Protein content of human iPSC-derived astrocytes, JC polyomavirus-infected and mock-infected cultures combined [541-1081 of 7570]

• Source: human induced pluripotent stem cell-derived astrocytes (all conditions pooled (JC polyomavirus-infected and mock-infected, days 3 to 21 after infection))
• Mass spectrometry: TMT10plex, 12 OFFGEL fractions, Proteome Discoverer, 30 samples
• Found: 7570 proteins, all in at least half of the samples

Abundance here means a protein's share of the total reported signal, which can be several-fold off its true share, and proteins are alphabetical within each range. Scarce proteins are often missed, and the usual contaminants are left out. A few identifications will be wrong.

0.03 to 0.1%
gene_name	description
ABCE1	ATP-binding cassette sub-family E member 1
ACTR1A	Alpha-centractin
AHCYL1	S-adenosylhomocysteine hydrolase-like protein 1
AKR1A1	Aldo-keto reductase family 1 member A1
ALDH9A1	4-trimethylaminobutyraldehyde dehydrogenase
AP2B1	AP-2 complex subunit beta
AP3B1	AP-3 complex subunit beta-1
AP3D1	AP-3 complex subunit delta-1
APEH	Acylamino-acid-releasing enzyme
ARPC1B	Actin-related protein 2/3 complex subunit 1B
ARPC4	Actin-related protein 2/3 complex subunit 4
ATIC	Bifunctional purine biosynthesis protein ATIC
ATP5F1C	ATP synthase F(1) complex subunit gamma, mitochondrial
ATP5PO	ATP synthase peripheral stalk subunit OSCP, mitochondrial
ATP6V1B2	V-type proton ATPase subunit B, brain isoform
ATP6V1E1	V-type proton ATPase subunit E 1
B2M	Beta-2-microglobulin
BCLAF1	Bcl-2-associated transcription factor 1
BLVRA	Biliverdin reductase A
CAPRIN1	Caprin-1
CARS1	Cysteine--tRNA ligase, cytoplasmic
CBX5	Chromobox protein homolog 5
CCAR2	Cell cycle and apoptosis regulator protein 2
CD9	CD9 antigen
CHD4	DNA helicase
CNDP2	Cytosolic non-specific dipeptidase
COLGALT1	Procollagen galactosyltransferase 1
COPS4	COP9 signalosome complex subunit 4
COX5B	Cytochrome c oxidase subunit 5B, mitochondrial
CPNE1	Copine-1
CRYAB	Alpha-crystallin B chain
CYFIP1	Cytoplasmic FMR1-interacting protein 1
DARS1	Aspartate--tRNA ligase, cytoplasmic
DCLK1	Serine/threonine-protein kinase DCLK1
DDOST	Dolichyl-diphosphooligosaccharide--protein glycosyltransferase 48 kDa subunit
DDX19A	ATP-dependent RNA helicase DDX19A
DHCR24	Delta(24)-sterol reductase
DTYMK	Thymidylate kinase
DYNC1LI2	Cytoplasmic dynein 1 light intermediate chain 2
EEF1B2	Elongation factor 1-beta
EIF3B	Eukaryotic translation initiation factor 3 subunit B
EIF3J	Eukaryotic translation initiation factor 3 subunit J
EIF3L	Eukaryotic translation initiation factor 3 subunit L
EIF4B	Eukaryotic translation initiation factor 4B
EIF4G2	Eukaryotic translation initiation factor 4 gamma 2
ELOC	Elongin-C
ERH	Enhancer of rudimentary homolog
ETFA	Electron transfer flavoprotein subunit alpha, mitochondrial
FABP5	Fatty acid-binding protein 5
GLOD4	Glyoxalase domain-containing protein 4
GPC1	Glypican-1
GPM6B	Neuronal membrane glycoprotein M6-b
GSPT2	Eukaryotic peptide chain release factor GTP-binding subunit ERF3B
GSS	Glutathione synthetase
GTF2I	General transcription factor II-I
hCG_2039566	Histone H2A
HEXB	Beta-hexosaminidase subunit beta
HGS	Hepatocyte growth factor-regulated tyrosine kinase substrate
HNRNPA0	Heterogeneous nuclear ribonucleoprotein A0
HNRNPAB	Heterogeneous nuclear ribonucleoprotein A/B
HNRNPUL1	Heterogeneous nuclear ribonucleoprotein U-like protein 1
HSD17B4	Peroxisomal multifunctional enzyme type 2
IGF2BP1	Insulin-like growth factor 2 mRNA-binding protein 1
ILK	Integrin-linked protein kinase
KHDRBS1	KH domain-containing, RNA-binding, signal transduction-associated protein 1
KIAA0368	Proteasome adapter and scaffold protein ECM29
LAP3	Cytosol aminopeptidase
LMAN1	Protein ERGIC-53
LRPAP1	Alpha-2-macroglobulin receptor-associated protein
LRRC59	Leucine-rich repeat-containing protein 59
MAP1LC3B	Microtubule-associated protein 1 light chain 3 beta
MAPK1	Mitogen-activated protein kinase 1
MAPK3	Mitogen-activated protein kinase 3
MAPRE1	Microtubule-associated protein RP/EB family member 1
MAT2A	S-adenosylmethionine synthase isoform type-2
MKI67	Proliferation marker protein Ki-67
NAA15	N-alpha-acetyltransferase 15, NatA auxiliary subunit
NARS1	Asparagine--tRNA ligase, cytoplasmic
NIBAN2	Protein Niban 2
NUCB1	Nucleobindin-1
NUP93	Nuclear pore complex protein Nup93
PACSIN2	Protein kinase C and casein kinase substrate in neurons protein 2
PAFAH1B1	Platelet-activating factor acetylhydrolase IB subunit beta
PAK2	Serine/threonine-protein kinase PAK 2
PDHA1	Pyruvate dehydrogenase E1 component subunit alpha, somatic form, mitochondrial
PDIA5	Protein disulfide-isomerase A5
PDLIM7	PDZ and LIM domain protein 7
PFAS	Phosphoribosylformylglycinamidine synthase
PGRMC1	Membrane-associated progesterone receptor component 1
PLCG1	1-phosphatidylinositol 4,5-bisphosphate phosphodiesterase gamma-1
PLOD1	Procollagen-lysine,2-oxoglutarate 5-dioxygenase 1
PLXNB2	Plexin-B2
PPA1	Inorganic pyrophosphatase
PRDX3	Thioredoxin-dependent peroxide reductase, mitochondrial
PRDX5	Peroxiredoxin-5, mitochondrial
PREP	Prolyl endopeptidase
PRKAR2A	cAMP-dependent protein kinase type II-alpha regulatory subunit
PRMT1	Protein arginine N-methyltransferase 1
PRPF19	Pre-mRNA-processing factor 19
PSIP1	PC4 and SFRS1-interacting protein
PSMA2	Proteasome subunit alpha type-2
PSMD12	26S proteasome non-ATPase regulatory subunit 12
PSMD13	26S proteasome non-ATPase regulatory subunit 13
PTPA	Serine/threonine-protein phosphatase 2A activator
PYGL	Glycogen phosphorylase, liver form
RAB2A	Ras-related protein Rab-2A
RBM14	RNA-binding protein 14
RECQL	ATP-dependent DNA helicase Q1
RFTN1	Raftlin
ROCK2	Rho-associated protein kinase 2
RPA1	Replication protein A 70 kDa DNA-binding subunit
RPL17	60S ribosomal protein L17
RPL28	60S ribosomal protein L28
RPL30	Large ribosomal subunit protein eL30
RPL34	Large ribosomal subunit protein eL34
RPL8	Large ribosomal subunit protein uL2
RPN2	Dolichyl-diphosphooligosaccharide--protein glycosyltransferase subunit 2
RPS7	Small ribosomal subunit protein eS7
RRM1	Ribonucleoside-diphosphate reductase large subunit
RTRAF	RNA transcription, translation and transport factor protein
SDHA	Succinate dehydrogenase [ubiquinone] flavoprotein subunit, mitochondrial
SF3A1	Splicing factor 3A subunit 1
SF3B3	Splicing factor 3B subunit 3
SH3BP4	SH3 domain-binding protein 4
SH3GL1	Endophilin-A2
SKP1	S-phase kinase-associated protein 1
SMC1A	Structural maintenance of chromosomes protein 1A
SMC3	Structural maintenance of chromosomes protein 3
SMCHD1	Structural maintenance of chromosomes flexible hinge domain-containing protein 1
SOD1	Superoxide dismutase [Cu-Zn]
SRI	Sorcin
SRP14	Signal recognition particle 14 kDa protein
SRRT	Serrate RNA effector molecule homolog
STAT1	Signal transducer and activator of transcription 1-alpha/beta
SWAP70	Switch-associated protein 70
TBCB	Tubulin-folding cofactor B
TECR	Very-long-chain enoyl-CoA reductase
TNC	Tenascin
TNPO1	Transportin-1
TWF1	Twinfilin-1
TWF2	Twinfilin-2
TXNRD1	Thioredoxin reductase 1, cytoplasmic
U2AF2	Splicing factor U2AF 65 kDa subunit
UBE2N	Ubiquitin-conjugating enzyme E2 N
USO1	General vesicular transport factor p115
USP5	Ubiquitin carboxyl-terminal hydrolase 5
VAPA	Vesicle-associated membrane protein-associated protein A
VAPB	Vesicle-associated membrane protein-associated protein B/C
VARS1	Valine--tRNA ligase
VDAC3	Non-selective voltage-gated ion channel VDAC3
YWHAH	14-3-3 protein eta

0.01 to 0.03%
gene	description
A0A6Q8PF18	Tripartite motif-containing protein 2
ABAT	4-aminobutyrate aminotransferase, mitochondrial
ACAA2	3-ketoacyl-CoA thiolase, mitochondrial
ACACA	Acetyl-CoA carboxylase 1
ACAT1	Acetyl-CoA acetyltransferase, mitochondrial
ACAT2	Acetyl-CoA acetyltransferase, cytosolic
ACIN1	Apoptotic chromatin condensation inducer in the nucleus
ACOT7	Cytosolic acyl coenzyme A thioester hydrolase
ADD1	Alpha-adducin
ADD3	Gamma-adducin
AHSA1	Activator of 90 kDa heat shock protein ATPase homolog 1
AK2	Adenylate kinase 2, mitochondrial
AK3	GTP:AMP phosphotransferase AK3, mitochondrial
AKR1B1	Aldo-keto reductase family 1 member B1
ALCAM	CD166 antigen
ALDH4A1	Delta-1-pyrroline-5-carboxylate dehydrogenase, mitochondrial
ALDH6A1	Methylmalonate-semialdehyde/malonate-semialdehyde dehydrogenase [acylating], mitochondrial
ALDH7A1	Alpha-aminoadipic semialdehyde dehydrogenase
ANXA11	Annexin A11
ANXA3	Annexin A3
ANXA4	Annexin A4
ANXA7	Annexin A7
AP1G1	AP-1 complex subunit gamma-1
AP1M1	AP-1 complex subunit mu-1
ARHGAP29	Rho GTPase-activating protein 29
ARHGEF2	Guanine nucleotide exchange factor H1
ARL3	ADP-ribosylation factor-like protein 3
ASNS	Asparagine synthetase [glutamine-hydrolyzing]
ASS1	Argininosuccinate synthase
ATAD3A	ATPase family AAA domain-containing protein 3A
ATL3	Atlastin-3
ATP1A2	Sodium/potassium-transporting ATPase subunit alpha
ATP2B1	Plasma membrane calcium-transporting ATPase 1
ATP2B4	Plasma membrane calcium-transporting ATPase 4
ATP5PB	ATP synthase peripheral stalk subunit b, mitochondrial
ATXN10	Ataxin-10
ATXN2L	Ataxin-2-like protein
BAIAP2	BAR/IMD domain-containing adapter protein 2
BOLA2	BolA-like protein 2
BSG	Basigin
C1orf198	Uncharacterized protein C1orf198
CAB39	Calcium-binding protein 39
CACYBP	Calcyclin-binding protein
CALB1	Calbindin
CAPN2	Calpain-2 catalytic subunit
CAPZA2	F-actin-capping protein subunit alpha-2
CBX3	Chromobox protein homolog 3
CCDC47	PAT complex subunit CCDC47
CCN2	CCN family member 2
CD47	Leukocyte surface antigen CD47
CD59	CD59 glycoprotein
CDC37	Hsp90 co-chaperone Cdc37
CDC42	Cell division control protein 42 homolog
CDC42BPB	Serine/threonine-protein kinase MRCK beta
CDH2	Cadherin-2
CDK1	Cyclin-dependent kinase 1
CDV3	Protein CDV3 homolog
CFL2	Cofilin-2
CHCHD3	MICOS complex subunit MIC19
CLASP1	CLIP-associating protein 1
CLIP1	CAP-Gly domain-containing linker protein 1
CLIP2	CAP-Gly domain-containing linker protein 2
CLTB	Clathrin light chain B
CMPK1	UMP-CMP kinase
CNOT1	CCR4-NOT transcription complex subunit 1
CNP	2',3'-cyclic-nucleotide 3'-phosphodiesterase
COL18A1	Collagen alpha-1(XVIII) chain
COPS2	COP9 signalosome complex subunit 2
CORO1B	Coronin-1B
CORO2B	Coronin-2B
COX4I1	Cytochrome c oxidase subunit 4 isoform 1, mitochondrial
CPD	Carboxypeptidase D
CRABP1	Cellular retinoic acid-binding protein 1
CRYZ	Quinone oxidoreductase
CSNK2A1	Casein kinase II subunit alpha
CTBP2	C-terminal-binding protein 2
CTSA	Lysosomal protective protein
CTSB	Cathepsin B
CUL3	Cullin-3
CUL4B	Cullin-4B
CYB5B	Cytochrome b5 type B
CYB5R3	NADH-cytochrome b5 reductase 3
CYRIB	CYFIP-related Rac1 interactor B
DBNL	Drebrin-like protein
DCLK2	Serine/threonine-protein kinase DCLK2
DCTN3	Dynactin subunit 3
DDAH1	N(G),N(G)-dimethylarginine dimethylaminohydrolase 1
DDX21	Nucleolar RNA helicase 2
DDX46	RNA helicase
DDX6	Probable ATP-dependent RNA helicase DDX6
DECR1	2,4-dienoyl-CoA reductase [(3E)-enoyl-CoA-producing], mitochondrial
DIAPH1	Protein diaphanous homolog 1
DKC1	H/ACA ribonucleoprotein complex subunit DKC1
DNAJA1	DnaJ homolog subfamily A member 1
DNAJB1	DnaJ homolog subfamily B member 1
DNAJC3	DnaJ homolog subfamily C member 3
DNAJC8	DnaJ homolog subfamily C member 8
DNM1L	Dynamin-1-like protein
DOCK7	Dedicator of cytokinesis protein 7
DPP3	Dipeptidyl peptidase 3
DYNC1LI1	Cytoplasmic dynein 1 light intermediate chain 1
ECE1	Endothelin-converting enzyme 1
ECHDC1	Ethylmalonyl-CoA decarboxylase
EIF2AK2	Interferon-induced, double-stranded RNA-activated protein kinase
EIF2S1	Eukaryotic translation initiation factor 2 subunit 1
EIF2S2	Eukaryotic translation initiation factor 2 subunit 2
EIF2S3	Eukaryotic translation initiation factor 2 subunit 3
EIF3I	Eukaryotic translation initiation factor 3 subunit I
EIF4G3	Eukaryotic translation initiation factor 4 gamma 3
EIF4H	Eukaryotic translation initiation factor 4H
EIF5	Eukaryotic translation initiation factor 5
ELMO2	Engulfment and cell motility protein 2
ENO2	Gamma-enolase
EPHA2	Ephrin type-A receptor 2
ERC1	ELKS/Rab6-interacting/CAST family member 1
ERLIN2	Erlin-2
ERP44	Endoplasmic reticulum resident protein 44
ESYT1	Extended synaptotagmin-1
ETF1	Eukaryotic peptide chain release factor subunit 1
ETFB	Electron transfer flavoprotein subunit beta
EWSR1	RNA-binding protein EWS
FARP1	FERM, ARHGEF and pleckstrin domain-containing protein 1
FAT1	Protocadherin Fat 1
FDPS	Farnesyl pyrophosphate synthase
FEN1	Flap endonuclease 1
FLII	Protein flightless-1 homolog
FNBP1L	Formin-binding protein 1-like
FSTL1	Follistatin-related protein 1
FTL	Ferritin light chain
FUBP3	Far upstream element-binding protein 3
FUS	RNA-binding protein FUS
FXR1	RNA-binding protein FXR1
G3BP1	Ras GTPase-activating protein-binding protein 1
G3BP2	Ras GTPase-activating protein-binding protein 2
GALNT2	Polypeptide N-acetylgalactosaminyltransferase 2
GBF1	Golgi-specific brefeldin A-resistance guanine nucleotide exchange factor 1
GBP1	Guanylate-binding protein 1
GFPT1	Glutamine--fructose-6-phosphate aminotransferase [isomerizing] 1
GGCT	Gamma-glutamylcyclotransferase
GGH	Gamma-glutamyl hydrolase
GJA1	Gap junction alpha-1 protein
GLIPR2	Golgi-associated plant pathogenesis-related protein 1
GMPS	GMP synthase [glutamine-hydrolyzing]
GNS	N-acetylglucosamine-6-sulfatase
GOLGB1	Golgin subfamily B member 1
GOT1	Aspartate aminotransferase, cytoplasmic
GPAA1	GPI-anchor transamidase component GPAA1
GPD2	Glycerol-3-phosphate dehydrogenase, mitochondrial
GSPT1	Eukaryotic peptide chain release factor GTP-binding subunit ERF3A
H1-10	Histone H1.10
HADH	Hydroxyacyl-coenzyme A dehydrogenase, mitochondrial
HDGFL2	Hepatoma-derived growth factor-related protein 2
HLA-DQB1	HLA class II histocompatibility antigen, DQ beta 1 chain
HNRNPF	Heterogeneous nuclear ribonucleoprotein F
HNRNPH3	Heterogeneous nuclear ribonucleoprotein H3
HSD17B10	3-hydroxyacyl-CoA dehydrogenase type-2
HTRA1	Serine protease HTRA1
IARS2	Isoleucine--tRNA ligase, mitochondrial
IGF2BP2	Insulin-like growth factor 2 mRNA-binding protein 2
IKBIP	Inhibitor of nuclear factor kappa-B kinase-interacting protein
IPO7	Importin-7
ITGB3	Integrin beta-3
ITGB8	Integrin beta-8
IVD	Butyryl-CoA dehydrogenase
KIF2A	Kinesin-like protein
KPNA4	Importin subunit alpha-3
LAMP2	Lysosome-associated membrane glycoprotein 2
LARP1	La-related protein 1
LBR	Delta(14)-sterol reductase LBR
LDHA	L-lactate dehydrogenase A chain
LETM1	Mitochondrial proton/calcium exchanger protein
LGALS3BP	Galectin-3-binding protein
LGMN	Legumain
LIMCH1	LIM and calponin homology domains-containing protein 1
LLGL1	Lethal(2) giant larvae protein homolog 1
LONP1	Lon protease homolog, mitochondrial
LOXL2	Lysyl oxidase homolog 2
LRRC47	Leucine-rich repeat-containing protein 47
LUC7L2	Putative RNA-binding protein Luc7-like 2
LUZP1	Leucine zipper protein 1
MANF	Mesencephalic astrocyte-derived neurotrophic factor
MAP7D1	MAP7 domain-containing protein 1
MARCKSL1	MARCKS-related protein
MARS1	Methionine--tRNA ligase, cytoplasmic
MCM2	DNA replication licensing factor MCM2
MCM3	DNA replication licensing factor MCM3
MCM4	DNA helicase
MCM5	DNA replication licensing factor MCM5
MCM7	DNA replication licensing factor MCM7
MDK	Midkine
ME2	NAD-dependent malic enzyme, mitochondrial
MLEC	Malectin
MTPN	Myotrophin
MYEF2	Myelin expression factor 2
MYLK	Myosin light chain kinase, smooth muscle
MYO1C	Unconventional myosin-Ic
MYO5A	Unconventional myosin-Va
MYO9B	Unconventional myosin-IXb
NAGK	N-acetyl-D-glucosamine kinase
NAP1L1	Nucleosome assembly protein 1-like 1
NDUFS1	NADH-ubiquinone oxidoreductase 75 kDa subunit, mitochondrial
NEDD8	Ubiquitin-like protein NEDD8
NEXN	Nexilin
NID1	Nidogen-1
NIPSNAP1	Protein NipSnap homolog 1
NIPSNAP2	Protein NipSnap homolog 2
NOLC1	Nucleolar and coiled-body phosphoprotein 1
NOMO3	Nodal modulator 3
NOP56	Nucleolar protein 56
NQO1	NAD(P)H dehydrogenase [quinone] 1
NRCAM	Neuronal cell adhesion molecule
NSDHL	Sterol-4-alpha-carboxylate 3-dehydrogenase, decarboxylating
NUCB2	Nucleobindin-2
NUCKS1	Nuclear ubiquitous casein and cyclin-dependent kinase substrate 1
NUP205	Nuclear pore complex protein Nup205
OPTN	Optineurin
OSBP	Oxysterol-binding protein 1
OXCT1	Succinyl-CoA:3-ketoacid coenzyme A transferase 1, mitochondrial
PABPC4	Polyadenylate-binding protein 4
PALM	Paralemmin-1
PAPSS1	Bifunctional 3'-phosphoadenosine 5'-phosphosulfate synthase 1
PARVA	Alpha-parvin
PBXIP1	Pre-B-cell leukemia transcription factor-interacting protein 1
PCMT1	Protein-L-isoaspartate(D-aspartate) O-methyltransferase
PDAP1	28 kDa heat- and acid-stable phosphoprotein
PDE1C	Dual specificity calcium/calmodulin-dependent 3',5'-cyclic nucleotide phosphodiesterase 1C
PDHB	Pyruvate dehydrogenase E1 component subunit beta, mitochondrial
PDLIM4	PDZ and LIM domain protein 4
PDLIM5	PDZ and LIM domain protein 5
PDS5B	Sister chromatid cohesion protein PDS5 homolog B
PEA15	Astrocytic phosphoprotein PEA-15
PEPD	Xaa-Pro dipeptidase
PFDN2	Prefoldin subunit 2
PGM1	Phosphoglucomutase-1
PGM2L1	Glucose 1,6-bisphosphate synthase
PHPT1	14 kDa phosphohistidine phosphatase
PICALM	Phosphatidylinositol-binding clathrin assembly protein
PIN1	Peptidyl-prolyl cis-trans isomerase NIMA-interacting 1
PITPNA	Phosphatidylinositol transfer protein alpha isoform
PITRM1	Presequence protease, mitochondrial
PLAA	Phospholipase A-2-activating protein
PNN	Pinin
POR	NADPH--cytochrome P450 reductase
PPA2	Inorganic pyrophosphatase 2, mitochondrial
PPL	Periplakin
PPM1G	Protein phosphatase 1G
PPP1CB	Serine/threonine-protein phosphatase PP1-beta catalytic subunit
PPP2R2A	Serine/threonine-protein phosphatase 2A 55 kDa regulatory subunit B alpha isoform
PPP5C	Serine/threonine-protein phosphatase
PRCP	Lysosomal Pro-X carboxypeptidase
PREX1	Phosphatidylinositol 3,4,5-trisphosphate-dependent Rac exchanger 1 protein
PRKACA	cAMP-dependent protein kinase catalytic subunit alpha
PRKCA	Protein kinase C alpha type
PRMT5	Protein arginine N-methyltransferase 5
PRPF40A	Pre-mRNA-processing factor 40 homolog A
PRPF6	Pre-mRNA-processing factor 6
PRRC2C	Protein PRRC2C
PSMA5	Proteasome subunit alpha type-5
PSMB1	Proteasome subunit beta type-1
PSMB6	Proteasome subunit beta type-6
PSMB7	Proteasome subunit beta type-7
PSMC2	26S proteasome regulatory subunit 7
PSMC6	26S proteasome regulatory subunit 10B
PSMD14	26S proteasome non-ATPase regulatory subunit 14
PSMD8	26S proteasome non-ATPase regulatory subunit 8
PSME2	Proteasome activator complex subunit 2
PTGES3	Prostaglandin E synthase 3
PTMS	Parathymosin
PTN	Pleiotrophin
PTPN11	Tyrosine-protein phosphatase non-receptor type 11
QARS1	Glutamine--tRNA ligase
QKI	KH domain-containing RNA-binding protein QKI
RAB14	Ras-related protein Rab-14
RAB1B	Ras-related protein Rab-1B
RAB6A	Ras-related protein Rab-6A
RAB7A	Ras-related protein Rab-7a
RAC1	Ras-related C3 botulinum toxin substrate 1
RAD23A	UV excision repair protein RAD23 homolog A
RAD50	DNA repair protein RAD50
RAI14	Ankycorbin
RANBP1	Ran-specific GTPase-activating protein
RAP1GDS1	Rap1 GTPase-GDP dissociation stimulator 1
RAPH1	Ras association (RalGDS/AF-6) and pleckstrin homology domains 1, isoform CRA_b
RBM25	RNA-binding protein 25
RBM4	RNA-binding protein 4
RCN2	Reticulocalbin-2
REEP5	Receptor expression-enhancing protein 5
RPL11	Large ribosomal subunit protein uL5
RPL22	60S ribosomal protein L22
RPL27A	Large ribosomal subunit protein uL15
RPL32	60S ribosomal protein L32
RPL35	Large ribosomal subunit protein uL29
RPL36	Large ribosomal subunit protein eL36
RPL38	Large ribosomal subunit protein eL38
RPLP2	Large ribosomal subunit protein P2
RPS23	Small ribosomal subunit protein uS12
RPS27L	Ribosomal protein eS27-like
RSL1D1	Ribosomal L1 domain-containing protein 1
S100A10	Protein S100-A10
SAE1	SUMO-activating enzyme subunit 1
SAFB	Scaffold attachment factor B1
SAFB2	Scaffold attachment factor B2
SART3	Spliceosome associated factor 3, U4/U6 recycling protein
SEC22B	Vesicle-trafficking protein SEC22b
SEC23A	Protein transport protein Sec23A
SEC23IP	SEC23-interacting protein
SEC24C	Protein transport protein Sec24C
SEC61A1	Protein transport protein Sec61 subunit alpha isoform 1
SEC62	Translocation protein SEC62
SELENBP1	Methanethiol oxidase
SEPTIN5	Septin-5
SERPINB6	Serpin B6
SET	Protein SET
SGPL1	Sphingosine-1-phosphate lyase 1
SKIC3	Superkiller complex protein 3
SLC25A1	Tricarboxylate transport protein, mitochondrial
SLC44A2	Choline transporter-like protein 2
SLK	STE20-like serine/threonine-protein kinase
SMC2	Structural maintenance of chromosomes protein 2
SMC4	Structural maintenance of chromosomes protein 4
SMS	Spermine synthase
SNCA	Alpha-synuclein
SNRPD2	Small nuclear ribonucleoprotein Sm D2
SNRPD3	Small nuclear ribonucleoprotein Sm D3
SNX1	Sorting nexin-1
SNX12	Sorting nexin-12
SNX2	Sorting nexin-2
SNX6	Sorting nexin-6
SOD2	Superoxide dismutase [Mn], mitochondrial
SON	Protein SON
SPAG9	C-Jun-amino-terminal kinase-interacting protein 4
SPATS2L	SPATS2-like protein
SPCS2	Microsomal signal peptidase 25 kDa subunit
SRP68	Signal recognition particle subunit SRP68
SRP72	Signal recognition particle subunit SRP72
SRP9	Signal recognition particle 9 kDa protein
SRSF1	Serine/arginine-rich splicing factor 1
SRSF3	Serine/arginine-rich splicing factor 3
SSBP1	Single-stranded DNA-binding protein, mitochondrial
STT3B	Dolichyl-diphosphooligosaccharide--protein glycosyltransferase subunit STT3B
SUGT1	Protein SGT1 homolog
SUMO3	Small ubiquitin-related modifier 3
SVIL	Supervillin
SYNE1	Nesprin-1
SYNE2	Nesprin-2
TAF15	TATA-binding protein-associated factor 2N
TBCA	Tubulin-specific chaperone A
TCOF1	Treacle protein
TENM3	Teneurin-3
TFRC	Transferrin receptor protein 1
TJP1	Tight junction protein 1 (Zona occludens 1), isoform CRA_a
TMED2	Transmembrane emp24 domain-containing protein 2
TMED7	Transmembrane emp24 domain-containing protein 7
TMEM43	Transmembrane protein 43
TMOD3	Tropomodulin-3
TMX3	Protein disulfide-isomerase TMX3
TNKS1BP1	182 kDa tankyrase-1-binding protein
TOMM70	Mitochondrial import receptor subunit TOM70
TP53BP1	TP53-binding protein 1
TPD52L2	Tumor protein D54
TPP2	Tripeptidyl-peptidase 2
TPPP3	Tubulin polymerization-promoting protein family member 3
TPT1	Translationally-controlled tumor protein
TRIM25	E3 ubiquitin/ISG15 ligase TRIM25
TUBB2B	Tubulin beta-2B chain
TUBB3	Tubulin beta-3 chain
TUBB4B	Tubulin beta-4B chain
TUBB6	Tubulin beta-6 chain
TXNDC5	Thioredoxin domain-containing protein 5
UBA2	SUMO-activating enzyme subunit 2
UBAP2L	Ubiquitin-associated protein 2-like
UBE2H	Ubiquitin-conjugating enzyme E2 H
UBE2I	SUMO-conjugating enzyme UBC9
UBTF	Nucleolar transcription factor 1
UFL1	E3 UFM1-protein ligase 1
UGDH	UDP-glucose 6-dehydrogenase
UPF1	Regulator of nonsense transcripts 1
UQCRC1	Cytochrome b-c1 complex subunit 1, mitochondrial
UQCRC2	Cytochrome b-c1 complex subunit 2, mitochondrial
UTRN	Utrophin
VAT1	Synaptic vesicle membrane protein VAT-1 homolog
VAV2	Guanine nucleotide exchange factor VAV2
VBP1	Prefoldin subunit 3
VPS4B	Vacuolar protein sorting-associated protein 4B
WASF2	Actin-binding protein WASF2
WDR82	WD repeat-containing protein 82
WNK1	Non-specific serine/threonine protein kinase
YBX1	Y-box-binding protein 1
YWHAB	14-3-3 protein beta/alpha
ZFR	Zinc finger RNA-binding protein